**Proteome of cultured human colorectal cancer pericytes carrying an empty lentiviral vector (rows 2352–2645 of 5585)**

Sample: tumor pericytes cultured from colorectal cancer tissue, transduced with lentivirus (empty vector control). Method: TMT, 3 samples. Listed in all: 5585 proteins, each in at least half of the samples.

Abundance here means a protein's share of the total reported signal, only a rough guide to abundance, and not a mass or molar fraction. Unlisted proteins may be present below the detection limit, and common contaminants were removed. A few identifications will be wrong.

rank	symbol	accession	description	share (ppm)
2352	MRPS28	Q9Y2Q9	Small ribosomal subunit protein bS1m	47
2353	GTPBP1	O00178	GTP-binding protein 1	47
2354	DCTN4	Q9UJW0	Dynactin subunit 4	47
2355	MRPS35	P82673	Small ribosomal subunit protein mS35	47
2356	POLR2H	P52434	DNA-directed RNA polymerases I, II, and III subunit RPABC3	47
2357	NDUFA3	O95167	NADH dehydrogenase [ubiquinone] 1 alpha subcomplex subunit 3	47
2358	PHAX	Q9H814	Phosphorylated adapter RNA export protein	47
2359	MAPK3	P27361	Mitogen-activated protein kinase 3	47
2360	MRPL14	Q6P1L8	Large ribosomal subunit protein uL14m	47
2361	STXBP3	O00186	Syntaxin-binding protein 3	46
2362	STX5	Q13190	Syntaxin-5	46
2363	HINT2	Q9BX68	Adenosine 5'-monophosphoramidase HINT2	46
2364	HIBCH	Q6NVY1	3-hydroxyisobutyryl-CoA hydrolase, mitochondrial	46
2365	COPG2	Q9UBF2	Coatomer subunit gamma-2	46
2366	IRF2BP2	Q7Z5L9	Interferon regulatory factor 2-binding protein 2	46
2367	GNL3L	Q9NVN8	Guanine nucleotide-binding protein-like 3-like protein	46
2368	CNN2	Q99439	Calponin-2	46
2369	CSTF2T	Q9H0L4	Cleavage stimulation factor subunit 2 tau variant	46
2370	RBPJ	Q06330	Recombining binding protein suppressor of hairless	46
2371	ERAP2	Q6P179	Endoplasmic reticulum aminopeptidase 2	46
2372	MAPK14	Q16539	Mitogen-activated protein kinase 14	46
2373	CAND2	O75155	Cullin-associated NEDD8-dissociated protein 2	46
2374	THOC1	Q96FV9	THO complex subunit 1	46
2375	PDCL3	Q9H2J4	Phosducin-like protein 3	46
2376	EXOSC1	Q9Y3B2	Exosome complex component CSL4	46
2377	COA3	Q9Y2R0	Cytochrome c oxidase assembly factor 3 homolog, mitochondrial	46
2378	EMC8	O43402	ER membrane protein complex subunit 8	46
2379	TMEM126A	Q9H061	Transmembrane protein 126A	46
2380	MOB1A	Q9H8S9	MOB kinase activator 1A	46
2381	UBE4A	Q14139	Ubiquitin conjugation factor E4 A	46
2382	UBLCP1	Q8WVY7	Ubiquitin-like domain-containing CTD phosphatase 1	46
2383	CRKL	P46109	Crk-like protein	46
2384	SEPHS1	P49903	Selenide, water dikinase 1	46
2385	NOL12	Q9UGY1	Nucleolar protein 12	46
2386	ANAPC7	Q9UJX3	Anaphase-promoting complex subunit 7	46
2387	ZNF638	Q14966	Zinc finger protein 638	46
2388	ADPRS	Q9NX46	ADP-ribosylhydrolase ARH3	45
2389	TIMM9	Q9Y5J7	Mitochondrial import inner membrane translocase subunit Tim9	45
2390	DDX51	Q8N8A6	ATP-dependent RNA helicase DDX51	45
2391	ACP1	P24666	Low molecular weight phosphotyrosine protein phosphatase	45
2392	PPFIBP1	Q86W92	Liprin-beta-1	45
2393	STX2	P32856	Syntaxin-2	45
2394	IMP3	Q9NV31	U3 small nucleolar ribonucleoprotein protein IMP3	45
2395	PCCA	P05165	Propionyl-CoA carboxylase alpha chain, mitochondrial	45
2396	LARP4	Q71RC2	La-related protein 4	45
2397	CLEC16A	Q2KHT3	Protein CLEC16A	45
2398	IPO11	Q9UI26	Importin-11	45
2399	SNX5	Q9Y5X3	Sorting nexin-5	45
2400	DRAP1	Q14919	Dr1-associated corepressor	45
2401	QNG1	Q5T6V5	Queuosine 5'-phosphate N-glycosylase/hydrolase	45
2402	SRPK2	P78362	SRSF protein kinase 2	45
2403	ARL3	P36405	ADP-ribosylation factor-like protein 3	45
2404	SLC30A7	Q8NEW0	Zinc transporter 7	45
2405	RAD23A	P54725	UV excision repair protein RAD23 homolog A	45
2406	RMDN3	Q96TC7	Regulator of microtubule dynamics protein 3	45
2407	RASAL2	Q9UJF2	Ras GTPase-activating protein nGAP	45
2408	TACC3	Q9Y6A5	Transforming acidic coiled-coil-containing protein 3	45
2409	CYRIB	Q9NUQ9	CYFIP-related Rac1 interactor B	45
2410	CSTF2	P33240	Cleavage stimulation factor subunit 2	45
2411	PTPN23	Q9H3S7	Tyrosine-protein phosphatase non-receptor type 23	45
2412	TUBGCP2	Q9BSJ2	Gamma-tubulin complex component 2	45
2413	TBC1D15	Q8TC07	TBC1 domain family member 15	44
2414	HCCS	P53701	Holocytochrome c-type synthase	44
2415	DDX55	Q8NHQ9	ATP-dependent RNA helicase DDX55	44
2416	DPY30	Q9C005	Protein dpy-30 homolog	44
2417	COMMD2	Q86X83	COMM domain-containing protein 2	44
2418	NPTN	Q9Y639	Neuroplastin	44
2419	FAM177A1	Q8N128	Protein FAM177A1	44
2420	EPS8	Q12929	Epidermal growth factor receptor kinase substrate 8	44
2421	LAMTOR2	Q9Y2Q5	Ragulator complex protein LAMTOR2	44
2422	UBR7	Q8N806	Putative E3 ubiquitin-protein ligase UBR7	44
2423	DNAJB4	Q9UDY4	DnaJ homolog subfamily B member 4	44
2424	P4HA2	O15460	Prolyl 4-hydroxylase subunit alpha-2	44
2425	PPP2R5E	Q16537	Serine/threonine-protein phosphatase 2A 56 kDa regulatory subunit epsilon isoform	44
2426	GSTT2B	P0CG30	Glutathione S-transferase theta-2B	44
2427	PPP1R14B	Q96C90	Protein phosphatase 1 regulatory subunit 14B	44
2428	RBM15	Q96T37	RNA-binding protein 15	44
2429	OTUD6B	Q8N6M0	Deubiquitinase OTUD6B	44
2430	PFDN1	O60925	Prefoldin subunit 1	44
2431	NUP43	Q8NFH3	Nucleoporin Nup43	44
2432	CSK	P41240	Tyrosine-protein kinase CSK	44
2433	NAGK	Q9UJ70	N-acetyl-D-glucosamine kinase	44
2434	TMEM167B	Q9NRX6	Protein kish-B	44
2435	TUT7	Q5VYS8	Terminal uridylyltransferase 7	44
2436	TIMM13	Q9Y5L4	Mitochondrial import inner membrane translocase subunit Tim13	44
2437	LTN1	O94822	E3 ubiquitin-protein ligase listerin	44
2438	FBXL18	Q96ME1	F-box/LRR-repeat protein 18	44
2439	FAM98B	Q52LJ0	Protein FAM98B	44
2440	LSG1	Q9H089	Large subunit GTPase 1 homolog	44
2441	PRPSAP2	O60256	Phosphoribosyl pyrophosphate synthase-associated protein 2	44
2442	L3HYPDH	Q96EM0	Trans-3-hydroxy-L-proline dehydratase	44
2443	PTDSS2	Q9BVG9	Phosphatidylserine synthase 2	44
2444	TXLNG	Q9NUQ3	Gamma-taxilin	44
2445	GPX4	P36969	Phospholipid hydroperoxide glutathione peroxidase GPX4	44
2446	UCHL3	P15374	Ubiquitin carboxyl-terminal hydrolase isozyme L3	44
2447	ADGRE5	P48960	Adhesion G protein-coupled receptor E5	44
2448	DCXR	Q7Z4W1	L-xylulose reductase	44
2449	GORASP2	Q9H8Y8	Golgi reassembly-stacking protein 2	44
2450	CNRIP1	Q96F85	CB1 cannabinoid receptor-interacting protein 1	44
2451	PALS2	Q9NZW5	Protein PALS2	43
2452	SDE2	Q6IQ49	Splicing regulator SDE2	43
2453	MAP1LC3B	Q9GZQ8	Microtubule-associated protein 1 light chain 3 beta	43
2454	NIF3L1	Q9GZT8	NIF3-like protein 1	43
2455	SLX9	Q9NSI2	Ribosome biogenesis protein SLX9 homolog	43
2456	NDC80	O14777	Kinetochore protein NDC80 homolog	43
2457	FTO	Q9C0B1	Alpha-ketoglutarate-dependent dioxygenase FTO	43
2458	EXOSC3	Q9NQT5	Exosome complex component RRP40	43
2459	PEX11B	O96011	Peroxisomal membrane protein 11B	43
2460	NFKB1	P19838	Nuclear factor NF-kappa-B p105 subunit	43
2461	SCRN2	Q96FV2	Secernin-2	43
2462	PLSCR1	O15162	Phospholipid scramblase 1	43
2463	MRRF	Q96E11	Ribosome-recycling factor, mitochondrial	43
2464	NFIC	P08651	Nuclear factor 1 C-type	43
2465	CARS2	Q9HA77	Probable cysteine--tRNA ligase, mitochondrial	43
2466	GCDH	Q92947	Glutaryl-CoA dehydrogenase, mitochondrial	43
2467	AIP	O00170	AH receptor-interacting protein	43
2468	NCOA5	Q9HCD5	Nuclear receptor coactivator 5	43
2469	HSD17B11	Q8NBQ5	Estradiol 17-beta-dehydrogenase 11	43
2470	MRPS26	Q9BYN8	Small ribosomal subunit protein mS26	43
2471	OSTC	Q9NRP0	Oligosaccharyltransferase complex subunit OSTC	43
2472	NFS1	Q9Y697	Cysteine desulfurase	43
2473	ACOT13	Q9NPJ3	Acyl-coenzyme A thioesterase 13	43
2474	KIF23	Q02241	Kinesin-like protein KIF23	43
2475	SH3PXD2B	A1X283	SH3 and PX domain-containing protein 2B	43
2476	CUEDC2	Q9H467	CUE domain-containing protein 2	43
2477	MGME1	Q9BQP7	Mitochondrial genome maintenance exonuclease 1	43
2478	LARP4B	Q92615	La-related protein 4B	43
2479	ATP2C1	P98194	Calcium-transporting ATPase type 2C member 1	42
2480	WDR82	Q6UXN9	WD repeat-containing protein 82	42
2481	CDC40	O60508	Pre-mRNA-processing factor 17	42
2482	TMEM87A	Q8NBN3	Transmembrane protein 87A	42
2483	TUBGCP3	Q96CW5	Gamma-tubulin complex component 3	42
2484	GTF3C4	Q9UKN8	General transcription factor 3C polypeptide 4	42
2485	SHC1	P29353	SHC-transforming protein 1	42
2486	CTBP2	P56545	C-terminal-binding protein 2	42
2487	DDX52	Q9Y2R4	Probable ATP-dependent RNA helicase DDX52	42
2488	IQGAP2	Q13576	Ras GTPase-activating-like protein IQGAP2	42
2489	STK39	Q9UEW8	STE20/SPS1-related proline-alanine-rich protein kinase	42
2490	EMC3	Q9P0I2	ER membrane protein complex subunit 3	42
2491	CCDC50	Q8IVM0	Coiled-coil domain-containing protein 50	42
2492	MCFD2	Q8NI22	Multiple coagulation factor deficiency protein 2	42
2493	NT5DC2	Q9H857	5'-nucleotidase domain-containing protein 2	42
2494	CCDC25	Q86WR0	Coiled-coil domain-containing protein 25	42
2495	CDC42BPB	Q9Y5S2	Serine/threonine-protein kinase MRCK beta	42
2496	NUP35	Q8NFH5	Nucleoporin NUP35	42
2497	ARMC8	Q8IUR7	Armadillo repeat-containing protein 8	42
2498	SEC24B	O95487	Protein transport protein Sec24B	42
2499	HLTF	Q14527	Helicase-like transcription factor	42
2500	NLE1	Q9NVX2	Notchless protein homolog 1	42
2501	ICMT	O60725	Protein-S-isoprenylcysteine O-methyltransferase	42
2502	CREB1	P16220	Cyclic AMP-responsive element-binding protein 1	42
2503	MRPS6	P82932	Small ribosomal subunit protein bS6m	42
2504	RCN2	Q14257	Reticulocalbin-2	42
2505	NOL8	Q76FK4	Nucleolar protein 8	42
2506	NIPSNAP1	Q9BPW8	Protein NipSnap homolog 1	42
2507	GGCT	O75223	Gamma-glutamylcyclotransferase	42
2508	RPS27L	Q71UM5	Ribosomal protein eS27-like	42
2509	EXOSC9	Q06265	Exosome complex component RRP45	41
2510	HMBS	P08397	Porphobilinogen deaminase	41
2511	PPP4R2	Q9NY27	Serine/threonine-protein phosphatase 4 regulatory subunit 2	41
2512	SDHC	Q99643	Succinate dehydrogenase cytochrome b560 subunit, mitochondrial	41
2513	GMPPA	Q96IJ6	Mannose-1-phosphate guanylyltransferase regulatory subunit alpha	41
2514	GAK	O14976	Cyclin-G-associated kinase	41
2515	SMARCD2	Q92925	SWI/SNF-related matrix-associated actin-dependent regulator of chromatin subfamily D member 2	41
2516	FADS1	O60427	Acyl-CoA (8-3)-desaturase	41
2517	CRK	P46108	Adapter molecule crk	41
2518	MFAP1	P55081	Microfibrillar-associated protein 1	41
2519	SH3GLB1	Q9Y371	Endophilin-B1	41
2520	GLRX	P35754	Glutaredoxin-1	41
2521	WASHC2A	Q641Q2	WASH complex subunit 2A	41
2522	GLB1	P16278	Beta-galactosidase	41
2523	FAR1	Q8WVX9	Fatty acyl-CoA reductase 1	41
2524	RIOX2	Q8IUF8	Ribosomal oxygenase 2	41
2525	PATL1	Q86TB9	Protein PAT1 homolog 1	41
2526	CHLSN	Q9BRJ6	Protein cholesin	41
2527	MAP2K1	Q02750	Dual specificity mitogen-activated protein kinase kinase 1	41
2528	FAH	P16930	Fumarylacetoacetase	41
2529	STRN	O43815	Striatin	41
2530	SEC16A	O15027	Protein transport protein Sec16A	41
2531	ARHGAP17	Q68EM7	Rho GTPase-activating protein 17	41
2532	TPP1	O14773	Tripeptidyl-peptidase 1	41
2533	OGFR	Q9NZT2	Opioid growth factor receptor	41
2534	IMPA1	P29218	Inositol monophosphatase 1	41
2535	ITGB5	P18084	Integrin beta-5	41
2536	TNPO2	O14787	Transportin-2	41
2537	PIR	O00625	Pirin	41
2538	KYAT3	Q6YP21	Kynurenine--oxoglutarate transaminase 3	41
2539	PLA2G4A	P47712	Cytosolic phospholipase A2	41
2540	LSM12	Q3MHD2	Protein LSM12	41
2541	MME	P08473	Neprilysin	41
2542	IFT25	Q9Y547	Intraflagellar transport protein 25 homolog	41
2543	PBRM1	Q86U86	Protein polybromo-1	41
2544	SRRM1	Q8IYB3	Serine/arginine repetitive matrix protein 1	41
2545	GRK2	P25098	Beta-adrenergic receptor kinase 1	41
2546	NBAS	A2RRP1	NBAS subunit of NRZ tethering complex	41
2547	BCAR1	P56945	Breast cancer anti-estrogen resistance protein 1	41
2548	CMAS	Q8NFW8	N-acylneuraminate cytidylyltransferase	40
2549	MTX2	O75431	Metaxin-2	40
2550	NDUFB10	O96000	NADH dehydrogenase [ubiquinone] 1 beta subcomplex subunit 10	40
2551	MPST	P25325	3-mercaptopyruvate sulfurtransferase	40
2552	ERLIN1	O75477	Erlin-1	40
2553	C11orf98	E9PRG8	Uncharacterized protein C11orf98	40
2554	MMUT	P22033	Methylmalonyl-CoA mutase, mitochondrial	40
2555	TMF1	P82094	TATA element modulatory factor	40
2556	HBS1L	Q9Y450	HBS1-like protein	40
2557	NT5DC1	Q5TFE4	5'-nucleotidase domain-containing protein 1	40
2558	PIN1	Q13526	Peptidyl-prolyl cis-trans isomerase NIMA-interacting 1	40
2559	EXT2	Q93063	Exostosin-2	40
2560	RCL1	Q9Y2P8	RNA 3'-terminal phosphate cyclase-like protein	40
2561	DPYD	Q12882	Dihydropyrimidine dehydrogenase [NADP(+)]	40
2562	MRPS18A	Q9NVS2	Large ribosomal subunit protein mL66	40
2563	SDF2L1	Q9HCN8	Stromal cell-derived factor 2-like protein 1	40
2564	GBA1	P04062	Lysosomal acid glucosylceramidase	40
2565	CDIPT	O14735	CDP-diacylglycerol--inositol 3-phosphatidyltransferase	40
2566	AARS2	Q5JTZ9	Alanine--tRNA ligase, mitochondrial	40
2567	NDUFS8	O00217	NADH dehydrogenase [ubiquinone] iron-sulfur protein 8, mitochondrial	40
2568	HSF1	Q00613	Heat shock factor protein 1	40
2569	NOP16	Q9Y3C1	Nucleolar protein 16	40
2570	MRC2	Q9UBG0	C-type mannose receptor 2	40
2571	ISOC1	Q96CN7	Isochorismatase domain-containing protein 1	40
2572	EED	O75530	Polycomb protein EED	40
2573	MED15	Q96RN5	Mediator of RNA polymerase II transcription subunit 15	40
2574	WDR26	Q9H7D7	WD repeat-containing protein 26	40
2575	GBP2	P32456	Guanylate-binding protein 2	40
2576	PYCR3	Q53H96	Pyrroline-5-carboxylate reductase 3	40
2577	ELMOD2	Q8IZ81	ELMO domain-containing protein 2	40
2578	ADI1	Q9BV57	Acireductone dioxygenase	40
2579	AAMP	Q13685	Angio-associated migratory cell protein	40
2580	IWS1	Q96ST2	Protein IWS1 homolog	40
2581	POLA2	Q14181	DNA polymerase alpha subunit B	40
2582	ZNF598	Q86UK7	E3 ubiquitin-protein ligase ZNF598	39
2583	BPNT1	O95861	3'(2'),5'-bisphosphate nucleotidase 1	39
2584	CNPY3	Q9BT09	Protein canopy homolog 3	39
2585	RUFY1	Q96T51	RUN and FYVE domain-containing protein 1	39
2586	GIPC1	O14908	PDZ domain-containing protein GIPC1	39
2587	TCAF2	A6NFQ2	TRPM8 channel-associated factor 2	39
2588	POFUT2	Q9Y2G5	GDP-fucose protein O-fucosyltransferase 2	39
2589	P3H3	Q8IVL6	Prolyl 3-hydroxylase 3	39
2590	DNAAF5	Q86Y56	Dynein axonemal assembly factor 5	39
2591	CWC25	Q9NXE8	Pre-mRNA-splicing factor CWC25 homolog	39
2592	TTC1	Q99614	Tetratricopeptide repeat protein 1	39
2593	SERPINB1	P30740	Leukocyte elastase inhibitor	39
2594	NFYC	Q13952	Nuclear transcription factor Y subunit gamma	39
2595	RRAS	P10301	Ras-related protein R-Ras	39
2596	HELLS	Q9NRZ9	Lymphoid-specific helicase	39
2597	PIK3R4	Q99570	Phosphoinositide 3-kinase regulatory subunit 4	39
2598	HTATSF1	O43719	17S U2 SnRNP complex component HTATSF1	39
2599	RCN3	Q96D15	Reticulocalbin-3	39
2600	RBM22	Q9NW64	Pre-mRNA-splicing factor RBM22	39
2601	EPN2	O95208	Epsin-2	39
2602	YIF1A	O95070	Protein YIF1A	39
2603	HIP1	O00291	Huntingtin-interacting protein 1	39
2604	PIGS	Q96S52	GPI-anchor transamidase component PIGS	39
2605	KIF2A	O00139	Kinesin-like protein KIF2A	39
2606	NSD2	O96028	Histone-lysine N-methyltransferase NSD2	39
2607	MRPL16	Q9NX20	Large ribosomal subunit protein uL16m	39
2608	POLR3D	P05423	DNA-directed RNA polymerase III subunit RPC4	39
2609	MAK16	Q9BXY0	Protein MAK16 homolog	39
2610	FANCI	Q9NVI1	Fanconi anemia group I protein	39
2611	FKBP8	Q14318	Peptidyl-prolyl cis-trans isomerase FKBP8	39
2612	CCDC22	O60826	Coiled-coil domain-containing protein 22	39
2613	EHMT2	Q96KQ7	Histone-lysine N-methyltransferase EHMT2	39
2614	EML1	O00423	Echinoderm microtubule-associated protein-like 1	39
2615	AGO2	Q9UKV8	Protein argonaute-2	38
2616	NOP9	Q86U38	Nucleolar protein 9	38
2617	CBFB	Q13951	Core-binding factor subunit beta	38
2618	WDR11	Q9BZH6	WD repeat-containing protein 11	38
2619	TMED4	Q7Z7H5	Transmembrane emp24 domain-containing protein 4	38
2620	CHD1	O14646	Chromodomain-helicase-DNA-binding protein 1	38
2621	NELFB	Q8WX92	Negative elongation factor B	38
2622	TTI1	O43156	TELO2-interacting protein 1 homolog	38
2623	EXOC1	Q9NV70	Exocyst complex component 1	38
2624	ESF1	Q9H501	ESF1 homolog	38
2625	MYH11	P35749	Myosin-11	38
2626	PRPS1	P60891	Ribose-phosphate pyrophosphokinase 1	38
2627	NDUFA6	P56556	NADH dehydrogenase [ubiquinone] 1 alpha subcomplex subunit 6	38
2628	PRAF2	O60831	PRA1 family protein 2	38
2629	HNRNPLL	Q8WVV9	Heterogeneous nuclear ribonucleoprotein L-like	38
2630	ADARB1	P78563	Double-stranded RNA-specific editase 1	38
2631	L2HGDH	Q9H9P8	L-2-hydroxyglutarate dehydrogenase, mitochondrial	38
2632	UNG	P13051	Uracil-DNA glycosylase	38
2633	MAP7D1	Q3KQU3	MAP7 domain-containing protein 1	38
2634	ACSF2	Q96CM8	Medium-chain acyl-CoA ligase ACSF2, mitochondrial	38
2635	VPS4A	Q9UN37	Vacuolar protein sorting-associated protein 4A	38
2636	MRPL19	P49406	Large ribosomal subunit protein bL19m	38
2637	DIDO1	Q9BTC0	Death-inducer obliterator 1	38
2638	HMGB3	O15347	High mobility group protein B3	38
2639	REXO4	Q9GZR2	RNA exonuclease 4	38
2640	LIPA	P38571	Lysosomal acid lipase/cholesteryl ester hydrolase	38
2641	FOXRED1	Q96CU9	FAD-dependent oxidoreductase domain-containing protein 1	38
2642	ABCB10	Q9NRK6	ATP-binding cassette sub-family B member 10, mitochondrial	38
2643	GMFB	P60983	Glia maturation factor beta	38
2644	EXOSC5	Q9NQT4	Exosome complex component RRP46	38
2645	IFI35	P80217	Interferon-induced 35 kDa protein	38